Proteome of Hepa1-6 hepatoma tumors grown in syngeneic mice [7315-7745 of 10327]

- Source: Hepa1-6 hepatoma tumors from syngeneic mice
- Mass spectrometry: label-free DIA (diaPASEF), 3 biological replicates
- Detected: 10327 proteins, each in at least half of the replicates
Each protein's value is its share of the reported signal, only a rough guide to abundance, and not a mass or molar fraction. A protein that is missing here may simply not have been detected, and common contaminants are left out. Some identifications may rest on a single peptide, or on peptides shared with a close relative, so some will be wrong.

Ing4 (Inhibitor of growth protein 4): 4.9 ppm; Nfia (Nuclear factor 1 A-type): 4.8 ppm; Elovl1 (Very long chain fatty acid elongase 1): 4.8 ppm; Dhx58 (ATP-dependent RNA helicase DHX58): 4.8 ppm; Rmnd1 (Required for meiotic nuclear division protein 1 homolog): 4.8 ppm; Inhbb (Inhibin beta B chain): 4.8 ppm; Slc12a6 (Solute carrier family 12 member 6): 4.8 ppm; Lrsam1 (E3 ubiquitin-protein ligase LRSAM1): 4.8 ppm; Znf281 (Zinc finger protein 281): 4.8 ppm.
Arl14ep (ARL14 effector protein): 4.8 ppm; Tent2 (Poly(A) RNA polymerase GLD2): 4.8 ppm; Tgfbrap1 (Transforming growth factor-beta receptor-associated protein 1): 4.8 ppm; Gtf2h1 (General transcription factor IIH subunit 1): 4.8 ppm; Rhod (Rho-related GTP-binding protein RhoD): 4.8 ppm; Znf185 (Zinc finger protein 185): 4.8 ppm; Knstrn (Small kinetochore-associated protein): 4.8 ppm; Rgs19 (Regulator of G-protein signaling 19): 4.8 ppm; Plekhg3 (Pleckstrin homology domain-containing family G member 3): 4.8 ppm.
Elovl5 (Very long chain fatty acid elongase 5): 4.8 ppm; Rex1bd (Required for excision 1-B domain-containing protein): 4.8 ppm; Mettl25b (Methyltransferase-like protein 25B): 4.8 ppm; Bnc1 (Zinc finger protein basonuclin-1): 4.8 ppm; Dusp28 (Dual specificity phosphatase 28): 4.8 ppm; Cacnb2 (Voltage-dependent L-type calcium channel subunit beta-2): 4.8 ppm; Higd1b (HIG1 domain family member 1B): 4.8 ppm; Dusp6 (Dual specificity protein phosphatase 6): 4.8 ppm; Gpc6 (Glypican-6): 4.8 ppm.
Prag1 (Inactive tyrosine-protein kinase PRAG1): 4.8 ppm; Coa8 (Cytochrome c oxidase assembly factor 8): 4.8 ppm; Dvl3 (Segment polarity protein dishevelled homolog DVL-3): 4.8 ppm; Rnaseh1 (Ribonuclease H1): 4.8 ppm; Ercc1 (DNA excision repair protein ERCC-1): 4.8 ppm; Cibar1 (CBY1-interacting BAR domain-containing protein 1): 4.8 ppm; Slc9a1 (Sodium/hydrogen exchanger 1): 4.8 ppm; Faap100 (Fanconi anemia core complex-associated protein 100): 4.8 ppm; Arpp19 (cAMP-regulated phosphoprotein 19): 4.8 ppm.
Tor2a (Torsin-2A): 4.8 ppm; Abca9 (ATP-binding cassette sub-family A member 9): 4.8 ppm; Chn2 (Beta-chimaerin): 4.8 ppm; Ddx59 (Probable ATP-dependent RNA helicase DDX59): 4.8 ppm; Fuca2 (Plasma alpha-L-fucosidase): 4.8 ppm; Agap2 (Arf-GAP with GTPase, ANK repeat and PH domain-containing protein 2): 4.8 ppm; Uqcc5 (Ubiquinol-cytochrome c reductase complex assembly factor 5): 4.8 ppm; Brms1l (Breast cancer metastasis-suppressor 1-like protein): 4.8 ppm; Nr2f6 (Nuclear receptor subfamily 2 group F member 6): 4.8 ppm.
Ppl (Periplakin): 4.7 ppm; Fsd1l (FSD1-like protein): 4.7 ppm; Alg6 (Dolichyl pyrophosphate Man9GlcNAc2 alpha-1,3-glucosyltransferase): 4.7 ppm; Slc25a25 (Mitochondrial adenyl nucleotide antiporter SLC25A25): 4.7 ppm; Minar1 (Major intrinsically disordered Notch2-binding receptor 1): 4.7 ppm; Uchl1 (Ubiquitin carboxyl-terminal hydrolase isozyme L1): 4.7 ppm; Map3k3 (Mitogen-activated protein kinase kinase kinase 3): 4.7 ppm; Tonsl (Tonsoku-like protein): 4.7 ppm; Cand2 (Cullin-associated NEDD8-dissociated protein 2): 4.7 ppm.
Igkv9-120 (Immunoglobulin kappa chain variable 9-120): 4.7 ppm; Eef2k (Eukaryotic elongation factor 2 kinase): 4.7 ppm; Bcdin3d (RNA 5'-monophosphate methyltransferase): 4.7 ppm; Mogat2 (2-acylglycerol O-acyltransferase 2): 4.7 ppm; B3GNT2 (N-acetyllactosaminide beta-1,3-N-acetylglucosaminyltransferase 2): 4.7 ppm; Pagr1a (PAXIP1-associated glutamate-rich protein 1A): 4.7 ppm; Rsrc2 (Arginine/serine-rich coiled-coil protein 2): 4.7 ppm; Tmem144 (Transmembrane protein 144): 4.7 ppm; Pomgnt2 (Protein O-linked-mannose beta-1,4-N-acetylglucosaminyltransferase 2): 4.7 ppm.
Lmtk2 (Serine/threonine-protein kinase LMTK2): 4.7 ppm; Taf8 (Transcription initiation factor TFIID subunit 8): 4.7 ppm; Klhdc8a (Kelch domain-containing protein 8A): 4.7 ppm; Cyp21 (Steroid 21-hydroxylase): 4.7 ppm; Galnt12 (Polypeptide N-acetylgalactosaminyltransferase 12): 4.7 ppm; Wdr47 (WD repeat-containing protein 47): 4.7 ppm; Endov (Endonuclease V): 4.7 ppm; Ccdc120 (Coiled-coil domain-containing protein 120): 4.7 ppm; Ramac (RNA guanine-N7 methyltransferase activating subunit): 4.7 ppm.
Phf1 (PHD finger protein 1): 4.7 ppm; Tubgcp5 (Gamma-tubulin complex component 5): 4.7 ppm; Tlr2 (Toll-like receptor 2): 4.7 ppm; Fpr2 (Formyl peptide receptor 2): 4.7 ppm; Tfb2m (Dimethyladenosine transferase 2, mitochondrial): 4.7 ppm; Rab44 (Ras-related protein Rab-44): 4.7 ppm; Tmem38b (Trimeric intracellular cation channel type B): 4.7 ppm; Klhl25 (Kelch-like protein 25): 4.7 ppm; Setd2 (Histone-lysine N-methyltransferase SETD2): 4.7 ppm.
Tifa (TRAF-interacting protein with FHA domain-containing protein A): 4.7 ppm; Ninj1 (Ninjurin-1): 4.7 ppm; Arl11 (ADP-ribosylation factor-like protein 11): 4.7 ppm; Col9a1 (Collagen alpha-1(IX) chain): 4.7 ppm; Abca8b (ABC-type organic anion transporter ABCA8B): 4.7 ppm; Proc (Vitamin K-dependent protein C): 4.7 ppm; Q8BGC1 (UPF0489 protein C5orf22 homolog): 4.7 ppm; Atg9a (Autophagy-related protein 9A): 4.7 ppm; Clec16a (Protein CLEC16A): 4.6 ppm.
Crlf1 (Cytokine receptor-like factor 1): 4.6 ppm; Hexim1 (Protein HEXIM1): 4.6 ppm; Prelid1 (PRELI domain-containing protein 1, mitochondrial): 4.6 ppm; Plekhm2 (Pleckstrin homology domain-containing family M member 2): 4.6 ppm; Gemin7 (Gem-associated protein 7): 4.6 ppm; Rassf1 (Ras association domain-containing protein 1): 4.6 ppm; Adck1 (AarF domain-containing protein kinase 1): 4.6 ppm; Ggnbp2 (Gametogenetin-binding protein 2): 4.6 ppm; Nol12 (Nucleolar protein 12): 4.6 ppm.
Acp3 (Prostatic acid phosphatase): 4.6 ppm; Atp11c (Phospholipid-transporting ATPase 11C): 4.6 ppm; Arap3 (Arf-GAP with Rho-GAP domain, ANK repeat and PH domain-containing protein 3): 4.6 ppm; Thnsl2 (Threonine synthase-like 2): 4.6 ppm; Aurka (Aurora kinase A): 4.6 ppm; Snx14 (Sorting nexin-14): 4.6 ppm; Foxo1 (Forkhead box protein O1): 4.6 ppm; Xpa (DNA repair protein complementing XP-A cells homolog): 4.6 ppm; Aff4 (AF4/FMR2 family member 4): 4.6 ppm.
Crtc2 (CREB-regulated transcription coactivator 2): 4.6 ppm; Paat (ATPase PAAT): 4.6 ppm; Cpt1b (Carnitine O-palmitoyltransferase 1, muscle isoform): 4.6 ppm, seen in 2 of 3; Armc5 (Armadillo repeat-containing protein 5): 4.6 ppm; Eepd1 (Endonuclease/exonuclease/phosphatase family domain-containing protein 1): 4.6 ppm; Phf12 (PHD finger protein 12): 4.6 ppm; Klhdc7a (Kelch domain-containing protein 7A): 4.6 ppm; Wdfy4 (WD repeat- and FYVE domain-containing protein 4): 4.6 ppm; Atr (Serine/threonine-protein kinase ATR): 4.6 ppm.
Fam110a (Protein FAM110A): 4.6 ppm; Itprip (Inositol 1,4,5-trisphosphate receptor-interacting protein): 4.6 ppm; Snx33 (Sorting nexin-33): 4.6 ppm; Prl7d1 (Prolactin-7D1): 4.6 ppm; Ccdc137 (Coiled-coil domain-containing protein 137): 4.6 ppm; Sirt1 (NAD-dependent protein deacetylase sirtuin-1): 4.6 ppm; Sncg (Gamma-synuclein): 4.6 ppm; Hmgcr (3-hydroxy-3-methylglutaryl-coenzyme A reductase): 4.6 ppm; Calcrl (Calcitonin gene-related peptide type 1 receptor): 4.6 ppm.
Bola3 (BolA-like protein 3): 4.5 ppm; Fkrp (Ribitol 5-phosphate transferase FKRP): 4.5 ppm; Bcl9 (B-cell CLL/lymphoma 9 protein): 4.5 ppm; Usp18 (Ubl carboxyl-terminal hydrolase 18): 4.5 ppm; Tmem143 (Transmembrane protein 143): 4.5 ppm; Spata13 (Spermatogenesis-associated protein 13): 4.5 ppm; Tead3 (Transcriptional enhancer factor TEF-5): 4.5 ppm; Rhpn2 (Rhophilin-2): 4.5 ppm; Cyb561d1 (Probable transmembrane reductase CYB561D1): 4.5 ppm.
Sypl2 (Synaptophysin-like protein 2): 4.5 ppm, seen in 2 of 3; Ska2 (SKA complex subunit 2): 4.5 ppm; Ccdc117 (Coiled-coil domain-containing protein 117): 4.5 ppm; Rarres2 (Retinoic acid receptor responder protein 2): 4.5 ppm; Mafb (Transcription factor MafB): 4.5 ppm, seen in 2 of 3; Fgd3 (FYVE, RhoGEF and PH domain-containing protein 3): 4.5 ppm; Bbln (Bublin coiled-coil protein): 4.5 ppm, seen in 2 of 3; Edem2 (ER degradation-enhancing alpha-mannosidase-like protein 2): 4.5 ppm; Fut11 (GDP-fucose protein O-fucosyltransferase 4): 4.5 ppm.
Vav2 (Guanine nucleotide exchange factor VAV2): 4.5 ppm; Epdr1 (Mammalian ependymin-related protein 1): 4.5 ppm; Nin (Ninein): 4.5 ppm; Rarg (Retinoic acid receptor gamma): 4.5 ppm; Rpusd3 (Mitochondrial mRNA pseudouridine synthase Rpusd3): 4.5 ppm; Slc37a2 (Glucose-6-phosphate exchanger SLC37A2): 4.5 ppm; Q5EBG8 (Uncharacterized protein C1orf50 homolog): 4.5 ppm; Znf280c (Zinc finger protein 280C): 4.5 ppm; Mcf2l (Guanine nucleotide exchange factor DBS): 4.5 ppm.
Tipin (TIMELESS-interacting protein): 4.5 ppm; Rhof (Rho-related GTP-binding protein RhoF): 4.5 ppm; Kansl2 (KAT8 regulatory NSL complex subunit 2): 4.5 ppm; Tnrc6b (Trinucleotide repeat-containing gene 6B protein): 4.5 ppm; Slc7a7 (Y+L amino acid transporter 1): 4.5 ppm; Borcs8 (BLOC-1-related complex subunit 8): 4.5 ppm; Q9D937 (Uncharacterized protein C11orf98 homolog): 4.5 ppm; Pde1b (Dual specificity calcium/calmodulin-dependent 3',5'-cyclic nucleotide phosphodiesterase 1B): 4.5 ppm; Dennd2b (DENN domain-containing protein 2B): 4.5 ppm.
Hhat (Protein-cysteine N-palmitoyltransferase HHAT): 4.5 ppm; Carmil1 (F-actin-uncapping protein LRRC16A): 4.5 ppm; Xpnpep2 (Xaa-Pro aminopeptidase 2): 4.5 ppm; Spi1 (Transcription factor PU.1): 4.5 ppm; Fam118b (Protein FAM118B): 4.5 ppm; Ap3m2 (AP-3 complex subunit mu-2): 4.5 ppm; Mrm2 (rRNA methyltransferase 2, mitochondrial): 4.5 ppm; Cry1 (Cryptochrome-1): 4.5 ppm; Mknk1 (MAP kinase-interacting serine/threonine-protein kinase 1): 4.5 ppm.
Ptrh1 (Probable peptidyl-tRNA hydrolase): 4.5 ppm; Pigh (Phosphatidylinositol N-acetylglucosaminyltransferase subunit H): 4.4 ppm; Jun (Transcription factor Jun): 4.4 ppm; Mob3b (MOB kinase activator 3B): 4.4 ppm; Csf2ra (Granulocyte-macrophage colony-stimulating factor receptor subunit alpha): 4.4 ppm; Trmt13 (tRNA:m(4)X modification enzyme TRM13 homolog): 4.4 ppm; Glcci1 (Glucocorticoid-induced transcript 1 protein): 4.4 ppm; Bicra (BRD4-interacting chromatin-remodeling complex-associated protein): 4.4 ppm; Dnm1 (Dynamin-1): 4.4 ppm.
Elf1 (ETS-related transcription factor Elf-1): 4.4 ppm; Wdr24 (GATOR2 complex protein WDR24): 4.4 ppm; Pnisr (Arginine/serine-rich protein PNISR): 4.4 ppm; Mul1 (Mitochondrial ubiquitin ligase activator of NFKB 1): 4.4 ppm; Tmem186 (Transmembrane protein 186): 4.4 ppm; Fam241a (Uncharacterized protein FAM241A): 4.4 ppm; Ticam2 (TIR domain-containing adapter molecule 2): 4.4 ppm; Yipf2 (Protein YIPF2): 4.4 ppm; Kdm4b (Lysine-specific demethylase 4B): 4.4 ppm.
Ccdc88c (Protein Daple): 4.4 ppm; Tbp (TATA-box-binding protein): 4.4 ppm; Rundc3a (RUN domain-containing protein 3A): 4.4 ppm; Tlr9 (Toll-like receptor 9): 4.4 ppm; Nipa2 (Magnesium transporter NIPA2): 4.4 ppm; Ufsp1 (Ufm1-specific protease 1): 4.4 ppm; Adgra3 (Adhesion G protein-coupled receptor A3): 4.4 ppm; Ebag9 (Receptor-binding cancer antigen expressed on SiSo cells): 4.4 ppm; Lrrc8b (Volume-regulated anion channel subunit LRRC8B): 4.4 ppm.
Sdcbp2 (Syntenin-2): 4.4 ppm; Camkk2 (Calcium/calmodulin-dependent protein kinase kinase 2): 4.4 ppm; Dynlt3 (Dynein light chain Tctex-type 3): 4.4 ppm; Fam32a (Protein FAM32A): 4.4 ppm; Scin (Scinderin): 4.4 ppm; Mmp8 (Neutrophil collagenase): 4.4 ppm; Daxx (Death domain-associated protein 6): 4.4 ppm; Trim2 (Tripartite motif-containing protein 2): 4.4 ppm; Sdr39u1 (Epimerase family protein SDR39U1): 4.4 ppm.
Znf652 (Zinc finger protein 652): 4.4 ppm; Snx11 (Sorting nexin-11): 4.4 ppm; Il10rb (Interleukin-10 receptor subunit beta): 4.4 ppm; Arhgef17 (Rho guanine nucleotide exchange factor 17): 4.4 ppm; Cul7 (Cullin-7): 4.4 ppm; Abcg1 (ATP-binding cassette sub-family G member 1): 4.4 ppm; Erbb3 (Receptor tyrosine-protein kinase erbB-3): 4.4 ppm; Nol3 (Nucleolar protein 3): 4.4 ppm; Nthl1 (Endonuclease III-like protein 1): 4.4 ppm.
Ttyh3 (Protein tweety homolog 3): 4.4 ppm; Brf1 (Transcription factor IIIB 90 kDa subunit): 4.3 ppm; Rad18 (E3 ubiquitin-protein ligase RAD18): 4.3 ppm; Ammecr1 (Nuclear protein AMMECR1): 4.3 ppm; Ltc4s (Leukotriene C4 synthase): 4.3 ppm; Tenm3 (Teneurin-3): 4.3 ppm; Chpt1 (Cholinephosphotransferase 1): 4.3 ppm; Slc14a1 (Urea transporter 1): 4.3 ppm; Szt2 (KICSTOR complex protein SZT2): 4.3 ppm.
Znf740 (Zinc finger protein 740): 4.3 ppm; Celsr3 (Cadherin EGF LAG seven-pass G-type receptor 3): 4.3 ppm; Tnfrsf12a (Tumor necrosis factor receptor superfamily member 12A): 4.3 ppm; Rint1 (RAD50-interacting protein 1): 4.3 ppm; Kdm6a (Lysine-specific demethylase 6A): 4.3 ppm; Abi3 (ABI gene family member 3): 4.3 ppm; Snrnp25 (U11/U12 small nuclear ribonucleoprotein 25 kDa protein): 4.3 ppm; Cep85 (Centrosomal protein of 85 kDa): 4.3 ppm; Bmp1 (Bone morphogenetic protein 1): 4.3 ppm.
Hvcn1 (Voltage-gated hydrogen channel 1): 4.3 ppm; Cdkn1a (Cyclin-dependent kinase inhibitor 1): 4.3 ppm; Stk16 (Serine/threonine-protein kinase 16): 4.3 ppm; Elf3 (ETS-related transcription factor Elf-3): 4.3 ppm; Cmtm8 (CKLF-like MARVEL transmembrane domain-containing protein 8): 4.3 ppm; Rgl2 (Ral guanine nucleotide dissociation stimulator-like 2): 4.3 ppm; Sirpa (Tyrosine-protein phosphatase non-receptor type substrate 1): 4.3 ppm; Itga4 (Integrin alpha-4): 4.3 ppm; Fads6 (Fatty acid desaturase 6): 4.3 ppm.
Q3U595 (Synaptic plasticity regulator PANTS): 4.3 ppm; Rnf34 (E3 ubiquitin-protein ligase RNF34): 4.3 ppm; Nr2c1 (Nuclear receptor subfamily 2 group C member 1): 4.3 ppm; Psd4 (PH and SEC7 domain-containing protein 4): 4.3 ppm; Bcl2l14 (Apoptosis facilitator Bcl-2-like protein 14): 4.3 ppm; Bcas1 (Breast carcinoma-amplified sequence 1 homolog): 4.3 ppm; Adipor1 (Adiponectin receptor protein 1): 4.3 ppm; Znf451 (E3 SUMO-protein ligase ZNF451): 4.3 ppm; Shpk (Sedoheptulokinase): 4.3 ppm.
Klf6 (Krueppel-like factor 6): 4.3 ppm; Ace (Angiotensin-converting enzyme): 4.2 ppm; Ttc9 (Tetratricopeptide repeat protein 9A): 4.2 ppm; Cyp4b1 (Cytochrome P450 4B1): 4.2 ppm; Coq8a (Atypical kinase COQ8A, mitochondrial): 4.2 ppm; Ptprg (Receptor-type tyrosine-protein phosphatase gamma): 4.2 ppm; Tyk2 (Non-receptor tyrosine-protein kinase TYK2): 4.2 ppm; Scamp5 (Secretory carrier-associated membrane protein 5): 4.2 ppm; Ankrd10 (Ankyrin repeat domain-containing protein 10): 4.2 ppm.
Trpv4 (Transient receptor potential cation channel subfamily V member 4): 4.2 ppm; Clec4a (C-type lectin domain family 4 member A): 4.2 ppm; Rab2b (Ras-related protein Rab-2B): 4.2 ppm; Slc39a14 (Metal cation symporter ZIP14): 4.2 ppm; Itpk1 (Inositol-tetrakisphosphate 1-kinase): 4.2 ppm; Irf2 (Interferon regulatory factor 2): 4.2 ppm; Plxnd1 (Plexin-D1): 4.2 ppm; Cep290 (Centrosomal protein of 290 kDa): 4.2 ppm; Kdm4c (Lysine-specific demethylase 4C): 4.2 ppm.
Aebp2 (Zinc finger protein AEBP2): 4.2 ppm; Ndufaf6 (NADH dehydrogenase (ubiquinone) complex I, assembly factor 6): 4.2 ppm; Jph2 (Junctophilin-2): 4.2 ppm; Stard8 (StAR-related lipid transfer protein 8): 4.2 ppm; Arg2 (Arginase-2, mitochondrial): 4.2 ppm; Dhdds (Dehydrodolichyl diphosphate synthase complex subunit Dhdds): 4.2 ppm; Olfml2b (Olfactomedin-like protein 2B): 4.2 ppm; Ubxn2b (UBX domain-containing protein 2B): 4.2 ppm; Tnfaip2 (Tumor necrosis factor alpha-induced protein 2): 4.2 ppm.
L3mbtl3 (Lethal(3)malignant brain tumor-like protein 3): 4.2 ppm; Tprn (Taperin): 4.2 ppm; C2cd2 (C2 domain-containing protein 2): 4.2 ppm; Klra2 (Killer cell lectin-like receptor 2): 4.2 ppm; Ugcg (Ceramide glucosyltransferase): 4.2 ppm; Prelid2 (PRELI domain-containing protein 2): 4.2 ppm; Nsl1 (Kinetochore-associated protein NSL1 homolog): 4.2 ppm; Cep128 (Centrosomal protein of 128 kDa): 4.2 ppm; Dlg5 (Disks large homolog 5): 4.2 ppm.
Arsa (Arylsulfatase A): 4.2 ppm; Lsm1 (U6 snRNA-associated Sm-like protein LSm1): 4.2 ppm; Jag1 (Protein jagged-1): 4.2 ppm; Proser1 (Proline and serine-rich protein 1): 4.2 ppm; Sirt7 (NAD-dependent protein deacetylase sirtuin-7): 4.2 ppm; Bscl2 (Seipin): 4.2 ppm; Metap1d (Methionine aminopeptidase 1D, mitochondrial): 4.2 ppm; Slc11a2 (Natural resistance-associated macrophage protein 2): 4.2 ppm; Mms22l (Protein MMS22-like): 4.2 ppm.
Slc2a8 (Solute carrier family 2, facilitated glucose transporter member 8): 4.2 ppm; Q3TEI4 (Uncharacterized protein C15orf39 homolog): 4.1 ppm; Ski (Ski oncogene): 4.1 ppm; Pcolce2 (Procollagen C-endopeptidase enhancer 2): 4.1 ppm; Apbb1 (Amyloid beta precursor protein binding family B member 1): 4.1 ppm; Tpst2 (Protein-tyrosine sulfotransferase 2): 4.1 ppm; Ehbp1 (EH domain-binding protein 1): 4.1 ppm; Depdc5 (GATOR1 complex protein DEPDC5): 4.1 ppm; Bmi1 (Polycomb complex protein BMI-1): 4.1 ppm.
Ogg1 (N-glycosylase/DNA lyase): 4.1 ppm; Mzb1 (Marginal zone B- and B1-cell-specific protein): 4.1 ppm; Ddr2 (Discoidin domain-containing receptor 2): 4.1 ppm; Antxr1 (Anthrax toxin receptor 1): 4.1 ppm; Znf768 (Zinc finger protein 768): 4.1 ppm; Als2 (Alsin): 4.1 ppm; Bag4 (BAG family molecular chaperone regulator 4): 4.1 ppm; Dus1l (tRNA-dihydrouridine(16/17) synthase [NAD(P)(+)]-like): 4.1 ppm; Fbxl6 (F-box/LRR-repeat protein 6): 4.1 ppm.
Rara (Retinoic acid receptor alpha): 4.1 ppm; Retreg1 (Reticulophagy regulator 1): 4.1 ppm; Thbs4 (Thrombospondin-4): 4.1 ppm; Phf20l1 (PHD finger protein 20-like protein 1): 4.1 ppm; Sfxn5 (Sideroflexin-5): 4.1 ppm; Samsn1 (SAM domain-containing protein SAMSN-1): 4.1 ppm; Tmem230 (Transmembrane protein 230): 4.1 ppm; Mfsd3 (Major facilitator superfamily domain-containing protein 3): 4.1 ppm; Mup3 (Major urinary protein 3): 4.1 ppm, seen in 2 of 3.
Ubn2 (Ubinuclein-2): 4.1 ppm; H2ac20 (Histone H2A type 2-C): 4.1 ppm; Cldn5 (Claudin-5): 4.1 ppm; Esrra (Steroid hormone receptor ERR1): 4.1 ppm; Znf143 (Zinc finger protein 143): 4.1 ppm; Csnk1g1 (Casein kinase I isoform gamma-1): 4.1 ppm; Ubiad1 (UbiA prenyltransferase domain-containing protein 1): 4.1 ppm; Herpud1 (Homocysteine-responsive endoplasmic reticulum-resident ubiquitin-like domain member 1 protein): 4.1 ppm; Dnajb14 (DnaJ homolog subfamily B member 14): 4.1 ppm.
Hjurp (Holliday junction recognition protein): 4.1 ppm; Tgif1 (Homeobox protein TGIF1): 4.1 ppm; Treml1 (Trem-like transcript 1 protein): 4.1 ppm; Ift27 (Intraflagellar transport protein 27 homolog): 4.1 ppm; Ralgds (Ral guanine nucleotide dissociation stimulator): 4.1 ppm, seen in 2 of 3; Slc6a9 (Sodium- and chloride-dependent glycine transporter 1): 4.1 ppm; N4bp1 (NEDD4-binding protein 1): 4.1 ppm; Qpct (Glutaminyl-peptide cyclotransferase): 4.1 ppm; Dipk1a (Divergent protein kinase domain 1A): 4.1 ppm.
Alkbh6 (Probable RNA/DNA demethylase ALKBH6): 4.1 ppm; Slc17a5 (Sialin): 4.1 ppm; Slc9a9 (Sodium/hydrogen exchanger 9): 4.1 ppm; Slc35d2 (Nucleotide sugar transporter SLC35D2): 4.1 ppm; Plekha3 (Pleckstrin homology domain-containing family A member 3): 4.1 ppm; Tfcp2 (Alpha-globin transcription factor CP2): 4.1 ppm; Pabir1 (P2R1A-PPP2R2A-interacting phosphatase regulator 1): 4.1 ppm; Kat6a (Histone acetyltransferase KAT6A): 4.1 ppm; Znf277 (Zinc finger protein 277): 4 ppm.
Fstl1 (Follistatin-related protein 1): 4 ppm; Spred1 (Sprouty-related, EVH1 domain-containing protein 1): 4 ppm; Hacd4 (Very-long-chain (3R)-3-hydroxyacyl-CoA dehydratase 4): 4 ppm; Tnks (Poly [ADP-ribose] polymerase tankyrase-1): 4 ppm; Eva1b (Protein eva-1 homolog B): 4 ppm; Prr11 (Proline-rich protein 11): 4 ppm; Rnf26 (E3 ubiquitin-protein ligase RNF26): 4 ppm; Rab20 (Ras-related protein Rab-20): 4 ppm; Ptpn7 (Tyrosine-protein phosphatase non-receptor type 7): 4 ppm.
Pet100 (Protein PET100 homolog, mitochondrial): 4 ppm; Ezh1 (Histone-lysine N-methyltransferase EZH1): 4 ppm; Ciao2a (Cytosolic iron-sulfur assembly component 2A): 4 ppm; Tti2 (TELO2-interacting protein 2): 4 ppm; Zbed3 (Zinc finger BED domain-containing protein 3): 4 ppm; Rnf11 (RING finger protein 11): 4 ppm; Kif18a (Kinesin-like protein KIF18A): 4 ppm; Tlcd1 (TLC domain-containing protein 1): 4 ppm; Tgs1 (Trimethylguanosine synthase): 4 ppm.
Lacc1 (Purine nucleoside phosphorylase LACC1): 4 ppm; Ammecr1l (AMMECR1-like protein): 4 ppm; Reep1 (Receptor expression-enhancing protein 1): 4 ppm; Znf263 (Zinc finger protein 263): 4 ppm; Itga9 (Integrin alpha-9): 4 ppm; Dus2 (tRNA-dihydrouridine(20) synthase [NAD(P)+]-like): 4 ppm; Map1lc3a (Microtubule-associated protein 1 light chain 3 alpha): 4 ppm; Spon1 (Spondin-1): 4 ppm; Usp28 (Ubiquitin carboxyl-terminal hydrolase 28): 4 ppm.
Sh3bp5l (SH3 domain-binding protein 5-like): 4 ppm; Bahd1 (Bromo adjacent homology domain-containing 1 protein): 4 ppm; Sgsm3 (Small G protein signaling modulator 3): 4 ppm; Gcnt4 (Beta-1,3-galactosyl-O-glycosyl-glycoprotein beta-1,6-N-acetylglucosaminyltransferase 4): 4 ppm; Xylt2 (Xylosyltransferase 2): 4 ppm; Pole2 (DNA polymerase epsilon subunit 2): 4 ppm; Arsg (Arylsulfatase G): 4 ppm; Krit1 (Krev interaction trapped protein 1): 4 ppm; Slc43a1 (Large neutral amino acids transporter small subunit 3): 4 ppm.
Slc36a1 (Proton-coupled amino acid transporter 1): 4 ppm; Chsy3 (Chondroitin sulfate synthase 3): 4 ppm; Zmat3 (Zinc finger matrin-type protein 3): 4 ppm; Mfsd8 (Major facilitator superfamily domain-containing protein 8): 4 ppm; Tmem35b (Transmembrane protein 35B): 4 ppm; Glce (D-glucuronyl C5-epimerase): 4 ppm; Jade3 (Protein Jade-3): 4 ppm; Scap (Sterol regulatory element-binding protein cleavage-activating protein): 4 ppm; Aurkaip1 (Small ribosomal subunit protein mS38): 4 ppm.
Atf1 (Cyclic AMP-dependent transcription factor ATF-1): 4 ppm; Rrn3 (RNA polymerase I-specific transcription initiation factor RRN3): 4 ppm; Vamp2 (Vesicle-associated membrane protein 2): 4 ppm; Dhrsx (Polyprenol dehydrogenase): 4 ppm; Mtus2 (Microtubule-associated tumor suppressor candidate 2 homolog): 4 ppm; Atg13 (Autophagy-related protein 13): 4 ppm; Inpp4b (Type II inositol 3,4-bisphosphate 4-phosphatase): 4 ppm; Lurap1l (Leucine rich adaptor protein 1-like): 4 ppm; Grap2 (GRB2-related adaptor protein 2): 4 ppm.
Kctd15 (BTB/POZ domain-containing protein KCTD15): 4 ppm; Fxyd3 (FXYD domain-containing ion transport regulator 3): 4 ppm; Zmym3 (Zinc finger MYM-type protein 3): 4 ppm; Esrrb (Steroid hormone receptor ERR2): 3.9 ppm; Dppa4 (Developmental pluripotency-associated protein 4): 3.9 ppm; Ppp1r35 (Protein phosphatase 1 regulatory subunit 35): 3.9 ppm; Fam120b (Constitutive coactivator of peroxisome proliferator-activated receptor gamma): 3.9 ppm; Clk2 (Dual specificity protein kinase CLK2): 3.9 ppm; Fyn (Tyrosine-protein kinase Fyn): 3.9 ppm.
Pex2 (Peroxisome biogenesis factor 2): 3.9 ppm; Tent5a (Terminal nucleotidyltransferase 5A): 3.9 ppm; C1rl (Complement C1r subcomponent-like protein): 3.9 ppm; Atl1 (Atlastin-1): 3.9 ppm; Hdac10 (Polyamine deacetylase HDAC10): 3.9 ppm; Ptpn3 (Tyrosine-protein phosphatase non-receptor type 3): 3.9 ppm; Slc5a7 (High affinity choline transporter 1): 3.9 ppm; Hace1 (E3 ubiquitin-protein ligase HACE1): 3.9 ppm; Fos (Protein c-Fos): 3.9 ppm.
Slc4a10 (Sodium-driven chloride bicarbonate exchanger): 3.9 ppm; Tpst1 (Protein-tyrosine sulfotransferase 1): 3.9 ppm; Ldb3 (LIM domain-binding protein 3): 3.9 ppm; Mtrfr (Mitochondrial translation release factor in rescue): 3.9 ppm; Kifc3 (Kinesin-like protein KIFC3): 3.9 ppm; Nfatc3 (Nuclear factor of activated T-cells, cytoplasmic 3): 3.9 ppm; Hddc2 (5'-deoxynucleotidase HDDC2): 3.9 ppm; Cbfa2t2 (Protein CBFA2T2): 3.9 ppm.